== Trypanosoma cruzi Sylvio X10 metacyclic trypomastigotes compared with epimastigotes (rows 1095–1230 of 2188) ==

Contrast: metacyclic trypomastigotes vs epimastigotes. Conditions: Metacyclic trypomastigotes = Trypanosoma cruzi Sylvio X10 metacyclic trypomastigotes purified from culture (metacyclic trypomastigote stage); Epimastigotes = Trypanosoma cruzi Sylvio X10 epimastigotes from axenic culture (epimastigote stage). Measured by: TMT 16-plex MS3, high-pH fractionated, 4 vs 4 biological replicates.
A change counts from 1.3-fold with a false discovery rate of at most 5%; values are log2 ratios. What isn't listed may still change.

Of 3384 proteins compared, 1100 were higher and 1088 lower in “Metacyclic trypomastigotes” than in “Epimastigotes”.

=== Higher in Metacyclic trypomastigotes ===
{"gene": "TCDM_07828", "accession": "V5D9S6", "protein": "Topoisomerase I C-terminal domain-containing protein", "log2 fold change": "+1.1", "consistent replicates": "4/4"}
{"gene": "TCDM_04779", "accession": "V5BPT3", "protein": "Chromatin binding protein", "log2 fold change": "+1.1", "consistent replicates": "4/4"}
{"gene": "Tc00.1047053508153.180", "accession": "Q4E673", "protein": "aspartyl aminopeptidase", "log2 fold change": "+1.1", "consistent replicates": "4/4"}
{"gene": "MOQ_004807", "accession": "K2M8I5", "protein": "Uncharacterized protein", "log2 fold change": "+1.1", "consistent replicates": "4/4"}
{"gene": "TCDM_01197", "accession": "V5BA06", "protein": "Cytochrome-c oxidase", "log2 fold change": "+1.1", "consistent replicates": "4/4"}
{"gene": "Tc00.1047053506869.60", "accession": "Q4D2D8", "protein": "Protein kinase, putative", "log2 fold change": "+1.1", "consistent replicates": "4/4"}
{"gene": "TCDM_02480", "accession": "V5DMU2", "protein": "Dynein heavy chain", "log2 fold change": "+1.1", "consistent replicates": "4/4"}
{"gene": "C4B63_44g217", "accession": "A0A2V2V3W9", "protein": "J domain-containing protein", "log2 fold change": "+1.1", "consistent replicates": "4/4"}
{"gene": "MOQ_000477", "accession": "K2PEB6", "protein": "Uncharacterized protein", "log2 fold change": "+1.1", "consistent replicates": "4/4"}
{"gene": "TCDM_02185", "accession": "V5B6Q5", "protein": "Kinesin-like protein", "log2 fold change": "+1.1", "consistent replicates": "4/4"}
{"gene": "Tc00.1047053511909.40", "accession": "Q4D4X1", "protein": "Succinate dehydrogenase [ubiquinone] flavoprotein subunit, mitochondrial", "log2 fold change": "+1.1", "consistent replicates": "4/4"}
{"gene": "TCDM_08112", "accession": "V5D902", "protein": "Protein transport protein Sec24C", "log2 fold change": "+1.1", "consistent replicates": "4/4"}
{"gene": "TCDM_10925", "accession": "V5BAR0", "protein": "Lebercilin domain-containing protein", "log2 fold change": "+1.1", "consistent replicates": "4/4"}
{"gene": "MOQ_000389", "accession": "K2NJ06", "protein": "Dynein intermediate chain, putative", "log2 fold change": "+1.1", "consistent replicates": "4/4"}
{"gene": "C4B63_46g113", "accession": "A0A2V2V3A6", "protein": "Putative trans-sialidase, Group V", "log2 fold change": "+1.1", "consistent replicates": "4/4"}
{"gene": "C4B63_2g43", "accession": "A0A2V2W116", "protein": "Short-chain dehydrogenase", "log2 fold change": "+1.1", "consistent replicates": "4/4"}
{"gene": "C3747_141g14", "accession": "A0A2V2V4Y0", "protein": "Putative cytochrome c oxidase VIII (COX VIII)", "log2 fold change": "+1.1", "consistent replicates": "4/4"}
{"gene": "C4B63_32g12", "accession": "A0A2V2VA06", "protein": "High-temperature-induced dauer-formation protein", "log2 fold change": "+1.1", "consistent replicates": "4/4"}
{"gene": "C4B63_31g85", "accession": "A0A2V2VGK1", "protein": "Superoxide dismutase", "log2 fold change": "+1.1", "consistent replicates": "4/4"}
{"gene": "C4B63_33g144", "accession": "A0A2V2VC53", "protein": "Transglutaminase-like domain-containing protein", "log2 fold change": "+1.1", "consistent replicates": "4/4"}
{"gene": "TCDM_07755", "accession": "V5ATV5", "protein": "DUF4200 domain-containing protein", "log2 fold change": "+1.1", "consistent replicates": "4/4"}
{"gene": "TCDM_08593", "accession": "V5AS08", "protein": "Dynein regulatory complex subunit 2", "log2 fold change": "+1.1", "consistent replicates": "4/4"}
{"gene": "C4B63_76g66", "accession": "A0A2V2V1Q6", "protein": "DUF1663 domain-containing protein", "log2 fold change": "+1.1", "consistent replicates": "4/4"}
{"gene": "C4B63_14g184", "accession": "A0A2V2VNU3", "protein": "Uncharacterized protein", "log2 fold change": "+1.1", "consistent replicates": "4/4"}
{"gene": "TCDM_07968", "accession": "V5BHZ2", "protein": "Calcium motive P-type ATPase", "log2 fold change": "+1.0", "consistent replicates": "4/4"}
{"gene": "TCDM_09604", "accession": "V5BE49", "protein": "Pep3/Vps18/deep orange beta-propeller domain-containing protein", "log2 fold change": "+1.0", "consistent replicates": "4/4"}
{"gene": "TCDM_01477", "accession": "V5B920", "protein": "Ubiquitin hydrolase", "log2 fold change": "+1.0", "consistent replicates": "4/4"}
{"gene": "C4B63_54g172", "accession": "A0A2V2V4H8", "protein": "Coatomer subunit zeta", "log2 fold change": "+1.0", "consistent replicates": "4/4"}
{"gene": "C4B63_32g221", "accession": "A0A2V2VCN9", "protein": "Putative Glycerophosphoryl diester phosphodiesterase family", "log2 fold change": "+1.0", "consistent replicates": "4/4"}
{"gene": "C4B63_23g82", "accession": "A0A2V2VFE2", "protein": "Uncharacterized protein", "log2 fold change": "+1.0", "consistent replicates": "4/4"}
{"gene": "C4B63_41g229", "accession": "A0A2V2V5M8", "protein": "Flagellum attachment zone protein 2", "log2 fold change": "+1.0", "consistent replicates": "4/4"}
{"gene": "Tc00.1047053511285.40", "accession": "Q4DHA2", "protein": "Uncharacterized protein", "log2 fold change": "+1.0", "consistent replicates": "4/4"}
{"gene": "C3747_18g194", "accession": "A0A2V2X9M7", "protein": "Putative btb/poz domain containing protein", "log2 fold change": "+1.0", "consistent replicates": "4/4"}
{"gene": "C4B63_391g13", "accession": "A0A2V2ULC2", "protein": "Putative Ubiquitin-like modifier-activating enzyme ATG7", "log2 fold change": "+1.0", "consistent replicates": "4/4"}
{"gene": "Tc00.1047053507093.44", "accession": "Q4E1Q6", "protein": "Dynein light chain", "log2 fold change": "+1.0", "consistent replicates": "4/4"}
{"gene": "C4B63_58g144", "accession": "A0A2V2V295", "protein": "Tetratricopeptide repeat protein", "log2 fold change": "+1.0", "consistent replicates": "4/4"}
{"gene": "Tc00.1047053510287.10", "accession": "Q4CU79", "protein": "Dynein light chain", "log2 fold change": "+1.0", "consistent replicates": "4/4"}
{"gene": "C3747_313g15", "accession": "A0A2V2VAW2", "protein": "Putative thiolase protein-like protein", "log2 fold change": "+1.0", "consistent replicates": "4/4"}
{"gene": "TCDM_01341", "accession": "V5DR38", "protein": "Transmembrane protein", "log2 fold change": "+1.0", "consistent replicates": "4/4"}
{"gene": "ECC02_005092", "accession": "A0A7J6Y600", "protein": "Vacuolar protein 14 C-terminal Fig4-binding domain-containing protein", "log2 fold change": "+1.0", "consistent replicates": "4/4"}
{"gene": "C3747_49g156", "accession": "A0A2V2WVT0", "protein": "Uncharacterized protein", "log2 fold change": "+1.0", "consistent replicates": "4/4"}
{"gene": "Tc00.1047053509153.120", "accession": "Q4DLR8", "protein": "Medium-chain specific acyl-CoA dehydrogenase, mitochondrial", "log2 fold change": "+1.0", "consistent replicates": "4/4"}
{"gene": "C4B63_19g11", "accession": "A0A2V2ULY7", "protein": "Uncharacterized protein", "log2 fold change": "+1.0", "consistent replicates": "4/4"}
{"gene": "TCDM_04999", "accession": "V5DG13", "protein": "SMP-LTD domain-containing protein", "log2 fold change": "+1.0", "consistent replicates": "4/4"}
{"gene": "C4B63_112g84c", "accession": "A0A2V2VBT4", "protein": "Histone H2B", "log2 fold change": "+1.0", "consistent replicates": "4/4"}
{"gene": "C4B63_84g75", "accession": "A0A2V2UX98", "protein": "Uncharacterized protein", "log2 fold change": "+1.0", "consistent replicates": "4/4"}
{"gene": "C4B63_59g118", "accession": "A0A2V2V592", "protein": "ribose-phosphate diphosphokinase", "log2 fold change": "+1.0", "consistent replicates": "4/4"}
{"gene": "C3747_11g335", "accession": "A0A2V2XEG3", "protein": "J domain-containing protein", "log2 fold change": "+1.0", "consistent replicates": "4/4"}
{"gene": "TCDM_00896", "accession": "V5BAW3", "protein": "Enkurin domain-containing protein", "log2 fold change": "+1.0", "consistent replicates": "4/4"}
{"gene": "Tc00.1047053510285.80", "accession": "Q4DIS9", "protein": "Basal body component", "log2 fold change": "+1.0", "consistent replicates": "4/4"}
{"gene": "C3747_193g39", "accession": "A0A2V2W2M7", "protein": "Cyclic nucleotide-binding domain-containing protein", "log2 fold change": "+1.0", "consistent replicates": "4/4"}
{"gene": "TCDM_05909", "accession": "V5AXR7", "protein": "VWFA domain-containing protein", "log2 fold change": "+1.0", "consistent replicates": "4/4"}
{"gene": "C4B63_21g106", "accession": "A0A2V2VGU3", "protein": "FLA1-binding protein", "log2 fold change": "+1.0", "consistent replicates": "4/4"}
{"gene": "TCDM_06711", "accession": "V5BBC6", "protein": "Uncharacterized protein", "log2 fold change": "+1.0", "consistent replicates": "4/4"}
{"gene": "TCDM_14454", "accession": "V5BTL8", "protein": "Dynein light chain", "log2 fold change": "+1.0", "consistent replicates": "4/4"}
{"gene": "TCDM_00077", "accession": "V5C2Q7", "protein": "EF-hand domain-containing protein", "log2 fold change": "+1.0", "consistent replicates": "4/4"}
{"gene": "C4B63_233g11", "accession": "A0A2V2UYW0", "protein": "Nexin-dynein regulatory complex 4", "log2 fold change": "+1.0", "consistent replicates": "4/4"}
{"gene": "C3747_69g217", "accession": "A0A2V2WP27", "protein": "Putative dynein light chain", "log2 fold change": "+1.0", "consistent replicates": "4/4"}
{"gene": "C4B63_6g100", "accession": "A0A2V2VW67", "protein": "Putative calmodulin", "log2 fold change": "+1.0", "consistent replicates": "4/4"}
{"gene": "C4B63_40g40", "accession": "A0A2V2V648", "protein": "Uncharacterized protein", "log2 fold change": "+1.0", "consistent replicates": "4/4"}
{"gene": "C4B63_8g54", "accession": "A0A2V2VWE7", "protein": "Uncharacterized protein", "log2 fold change": "+1.0", "consistent replicates": "4/4"}
{"gene": "TCDM_08056", "accession": "V5BHK0", "protein": "Transaldolase", "log2 fold change": "+1.0", "consistent replicates": "4/4"}
{"gene": "C3747_2g628", "accession": "A0A2V2XMT2", "protein": "Outer arm dynein light chain 7", "log2 fold change": "+1.0", "consistent replicates": "4/4"}
{"gene": "C4B63_13g1060c", "accession": "A0A2V2VV31", "protein": "Uncharacterized protein", "log2 fold change": "+1.0", "consistent replicates": "4/4"}
{"gene": "C4B63_18g252", "accession": "A0A2V2VJS5", "protein": "Uncharacterized protein", "log2 fold change": "+1.0", "consistent replicates": "4/4"}
{"gene": "TCDM_04830", "accession": "V5BFE8", "protein": "Nucleoporin NSP1-like C-terminal domain-containing protein", "log2 fold change": "+1.0", "consistent replicates": "4/4"}
{"gene": "TCDM_03836", "accession": "V5DJ24", "protein": "Trichohyalin-plectin-homology domain-containing protein", "log2 fold change": "+1.0", "consistent replicates": "4/4"}
{"gene": "TCDM_03998", "accession": "V5BMH9", "protein": "(d)CMP kinase", "log2 fold change": "+1.0", "consistent replicates": "4/4"}

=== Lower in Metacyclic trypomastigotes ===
{"gene": "C4B63_4g3069c", "accession": "A0A2V2VY90", "protein": "Cytochrome c oxidase assembly protein COX19", "log2 fold change": -1.0, "consistent replicates": "4/4"}
{"gene": "Tc00.1047053509733.100", "accession": "Q4DWC3", "protein": "Translation elongation factor 1-beta, putative", "log2 fold change": -1.0, "consistent replicates": "4/4"}
{"gene": "C4B63_4g473", "accession": "A0A2V2VYN0", "protein": "CYTH domain-containing protein", "log2 fold change": -1.0, "consistent replicates": "4/4"}
{"gene": "C4B63_30g130", "accession": "A0A2V2VH99", "protein": "Mitochondrial RNA binding complex 1 subunit", "log2 fold change": -1.0, "consistent replicates": "4/4"}
{"gene": "Tc00.1047053503719.20", "accession": "Q4CQU0", "protein": "Small ribosomal subunit protein uS2", "log2 fold change": -1.0, "consistent replicates": "4/4"}
{"gene": "ABCG1", "accession": "K4E123", "protein": "ABCG1 protein", "log2 fold change": -1.0, "consistent replicates": "4/4"}
{"gene": "C3747_115g193", "accession": "A0A2V2WEY7", "protein": "HECT domain-containing protein", "log2 fold change": -1.0, "consistent replicates": "4/4"}
{"gene": "TCDM_05797", "accession": "V5BMH6", "protein": "Dynein axonemal assembly factor 4", "log2 fold change": -1.0, "consistent replicates": "4/4"}
{"gene": "C4B63_117g54", "accession": "A0A2V2UUP5", "protein": "Dynein axonemal assembly factor 10", "log2 fold change": -1.0, "consistent replicates": "4/4"}
{"gene": "TCDM_01537", "accession": "V5BPQ1", "protein": "Kinesin motor domain-containing protein", "log2 fold change": -1.0, "consistent replicates": "4/4"}
{"gene": "C4B63_48g31", "accession": "A0A2V2V2X6", "protein": "Uncharacterized protein", "log2 fold change": -1.0, "consistent replicates": "4/4"}
{"gene": "C3747_501g7", "accession": "A0A2V2UVD0", "protein": "Putative cystathionine beta-synthase", "log2 fold change": -1.0, "consistent replicates": "4/4"}
{"gene": "Tc00.1047053507583.20", "accession": "Q4CX97", "protein": "Nucleolar protein, putative", "log2 fold change": -1.0, "consistent replicates": "4/4"}
{"gene": "C4B63_45g1143c", "accession": "A0A2V2V3Y8", "protein": "Succinate dehydrogenase assembly factor 4, mitochondrial", "log2 fold change": -1.0, "consistent replicates": "4/4"}
{"gene": "ECC02_007059", "accession": "A0A7J6Y109", "protein": "TOG domain-containing protein", "log2 fold change": -1.0, "consistent replicates": "4/4"}
{"gene": "C4B63_157g28", "accession": "A0A2V2UN91", "protein": "peptidylprolyl isomerase", "log2 fold change": -1.0, "consistent replicates": "4/4"}
{"gene": "C4B63_90g55", "accession": "A0A2V2UU44", "protein": "Putative TPR-repeat protein", "log2 fold change": -1.0, "consistent replicates": "4/4"}
{"gene": "C3747_57g54", "accession": "A0A2V2WT18", "protein": "PDZ domain-containing protein", "log2 fold change": -1.0, "consistent replicates": "4/4"}
{"gene": "TCDM_00206", "accession": "V5BY63", "protein": "Pentacotripeptide-repeat region of PRORP domain-containing protein", "log2 fold change": -1.0, "consistent replicates": "4/4"}
{"gene": "C4B63_336g16", "accession": "A0A2V2UHB4", "protein": "Putative amino acid transporter", "log2 fold change": -1.0, "consistent replicates": "4/4"}
{"gene": "MOQ_009306", "accession": "K2LW95", "protein": "NADP-dependent alcohol hydrogenase, putative", "log2 fold change": -1.0, "consistent replicates": "4/4"}
{"gene": "C4B63_75g99", "accession": "A0A2V2UZY0", "protein": "Putative retrotransposon hot spot (RHS) protein", "log2 fold change": -1.0, "consistent replicates": "4/4"}
{"gene": "C3747_250g52", "accession": "A0A2V2VM85", "protein": "Putative lectin", "log2 fold change": -0.9, "consistent replicates": "4/4"}
{"gene": "C4B63_8g35", "accession": "A0A2V2VTJ8", "protein": "Putative dynein heavy chain", "log2 fold change": -0.9, "consistent replicates": "4/4"}
{"gene": "TCDM_11146", "accession": "V5AKS5", "protein": "Proteasome 26S non-ATPase subunit 9", "log2 fold change": -0.9, "consistent replicates": "4/4"}
{"gene": "C4B63_21g87", "accession": "A0A2V2VHL8", "protein": "ZC3H15/TMA46 family C-terminal domain-containing protein", "log2 fold change": -0.9, "consistent replicates": "4/4"}
{"gene": "C3747_33g77", "accession": "A0A2V2X856", "protein": "Sucrase/ferredoxin-like family protein", "log2 fold change": -0.9, "consistent replicates": "4/4"}
{"gene": "C3747_193g31", "accession": "A0A2V2W0B9", "protein": "Ubiquitin-fold modifier-conjugating enzyme 1", "log2 fold change": -0.9, "consistent replicates": "4/4"}
{"gene": "C4B63_233g5", "accession": "A0A2V2UNH1", "protein": "Pru domain-containing protein", "log2 fold change": -0.9, "consistent replicates": "4/4"}
{"gene": "TCDM_08160", "accession": "V5ASU9", "protein": "Poly(A)-specific ribonuclease PARN", "log2 fold change": -0.9, "consistent replicates": "4/4"}
{"gene": "C4B63_93g77", "accession": "A0A2V2UTI7", "protein": "Putative Suppressor of G2 allele of SKP1", "log2 fold change": -0.9, "consistent replicates": "4/4"}
{"gene": "TCDM_03501", "accession": "V5BTA0", "protein": "CUE domain-containing protein", "log2 fold change": -0.9, "consistent replicates": "4/4"}
{"gene": "TCDM_13869", "accession": "V5DJ79", "protein": "MIF4G domain-containing protein", "log2 fold change": -0.9, "consistent replicates": "4/4"}
{"gene": "C3747_10g436", "accession": "A0A2V2VX16", "protein": "Putative mitochondrial RNA binding protein", "log2 fold change": -0.9, "consistent replicates": "4/4"}
{"gene": "C4B63_18g838c", "accession": "A0A2V2UG83", "protein": "Putative 60S acidic ribosomal protein P2 beta (H6.4)", "log2 fold change": -0.9, "consistent replicates": "4/4"}
{"gene": "TCDM_05590", "accession": "V5DEL0", "protein": "Hypoxanthine-guanine phosphoribosyltransferase", "log2 fold change": -0.9, "consistent replicates": "4/4"}
{"gene": "C3747_40g123", "accession": "A0A2V2X201", "protein": "Paraflagellar rod protein", "log2 fold change": -0.9, "consistent replicates": "4/4"}
{"gene": "C4B63_2g33", "accession": "A0A2V2W0Z1", "protein": "FCP1 homology domain-containing protein", "log2 fold change": -0.9, "consistent replicates": "4/4"}
{"gene": "C4B63_119g34", "accession": "A0A2V2UUJ4", "protein": "Putative retrotransposon hot spot (RHS) protein", "log2 fold change": -0.9, "consistent replicates": "4/4"}
{"gene": "C3747_19g182", "accession": "A0A2V2XAT3", "protein": "Ribosome assembly factor mrt4", "log2 fold change": -0.9, "consistent replicates": "4/4"}
{"gene": "C4B63_184g38", "accession": "A0A2V2US07", "protein": "RNA polymerase II-associated protein 3", "log2 fold change": -0.9, "consistent replicates": "4/4"}
{"gene": "C4B63_63g41", "accession": "A0A2V2UYF1", "protein": "Putative replication factor C, subunit 3", "log2 fold change": -0.9, "consistent replicates": "4/4"}
{"gene": "C3747_200g7", "accession": "A0A2V2VZ97", "protein": "Putative N-acetyltransferase complex ARD1 subunit", "log2 fold change": -0.9, "consistent replicates": "4/4"}
{"gene": "C4B63_16g95", "accession": "A0A2V2VPY0", "protein": "RNA helicase", "log2 fold change": -0.9, "consistent replicates": "4/4"}
{"gene": "C3747_106g25", "accession": "A0A2V2WGW5", "protein": "Putative eukaryotic translation initiation factor 1A", "log2 fold change": -0.9, "consistent replicates": "4/4"}
{"gene": "C3747_47g112", "accession": "A0A2V2X2J5", "protein": "Putative RNA-binding protein", "log2 fold change": -0.9, "consistent replicates": "4/4"}
{"gene": "ECC02_011813", "accession": "A0A7J6XM42", "protein": "Tr-type G domain-containing protein", "log2 fold change": -0.9, "consistent replicates": "4/4"}
{"gene": "C4B63_47g44", "accession": "A0A2V2V5L1", "protein": "Uncharacterized protein", "log2 fold change": -0.9, "consistent replicates": "4/4"}
{"gene": "TCDM_00418", "accession": "V5BS50", "protein": "Nuclear segregation protein", "log2 fold change": -0.9, "consistent replicates": "4/4"}
{"gene": "C4B63_63g16", "accession": "A0A2V2V0R0", "protein": "CCT-theta", "log2 fold change": -0.9, "consistent replicates": "4/4"}
{"gene": "C3747_1g170", "accession": "A0A2V2XMK2", "protein": "4E-interacting protein", "log2 fold change": -0.9, "consistent replicates": "4/4"}
{"gene": "C4B63_23g217", "accession": "A0A2V2VIT8", "protein": "Present in the outer mitochondrial membrane proteome 24", "log2 fold change": -0.9, "consistent replicates": "4/4"}
{"gene": "h2a", "accession": "O02617", "protein": "Histone H2A", "log2 fold change": -0.9, "consistent replicates": "4/4"}
{"gene": "Tc00.1047053507677.50", "accession": "Q4DQL2", "protein": "Uncharacterized protein", "log2 fold change": -0.9, "consistent replicates": "4/4"}
{"gene": "TCDM_04105", "accession": "V5BRL1", "protein": "Squalene monooxygenase", "log2 fold change": -0.9, "consistent replicates": "4/4"}
{"gene": "C4B63_64g115", "accession": "A0A2V2V3Q3", "protein": "Uncharacterized protein", "log2 fold change": -0.9, "consistent replicates": "4/4"}
{"gene": "TCDM_14276", "accession": "V5BQ15", "protein": "DoxX", "log2 fold change": -0.9, "consistent replicates": "4/4"}
{"gene": "TCDM_11532", "accession": "V5B059", "protein": "C3H1-type domain-containing protein", "log2 fold change": -0.9, "consistent replicates": "4/4"}
{"gene": "C3747_108g92", "accession": "A0A2V2WEA0", "protein": "Uncharacterized protein", "log2 fold change": -0.9, "consistent replicates": "4/4"}
{"gene": "TCDM_02250", "accession": "V5B6V7", "protein": "Uncharacterized protein", "log2 fold change": -0.9, "consistent replicates": "4/4"}
{"gene": "Tc00.1047053504163.80", "accession": "Q4D4R6", "protein": "BILBO1 N-terminal domain-containing protein", "log2 fold change": -0.9, "consistent replicates": "4/4"}
{"gene": "C4B63_330g12", "accession": "A0A2V2UHC5", "protein": "Eukaryotic translation initiation factor 4E-4", "log2 fold change": -0.9, "consistent replicates": "4/4"}
{"gene": "Tc00.1047053510429.30", "accession": "Q4CSQ0", "protein": "Uncharacterized protein", "log2 fold change": -0.9, "consistent replicates": "4/4"}
{"gene": "C4B63_55g246c", "accession": "A0A2V2V6F0", "protein": "LSM domain-containing protein", "log2 fold change": -0.9, "consistent replicates": "4/4"}
{"gene": "Tc00.1047053507681.60", "accession": "Q4DW45", "protein": "PHD finger-like domain-containing protein 5A", "log2 fold change": -0.9, "consistent replicates": "4/4"}
{"gene": "TCDM_08229", "accession": "V5D8P7", "protein": "Eukaryotic translation initiation factor 3 subunit a", "log2 fold change": -0.9, "consistent replicates": "4/4"}
{"gene": "C4B63_84g81", "accession": "A0A2V2UTW4", "protein": "Putative Archaic translocase of outer membrane 11 kDa subunit", "log2 fold change": -0.9, "consistent replicates": "4/4"}
{"gene": "C4B63_6g146", "accession": "A0A2V2W211", "protein": "Putative haloacid dehalogenase-like hydrolase", "log2 fold change": -0.9, "consistent replicates": "4/4"}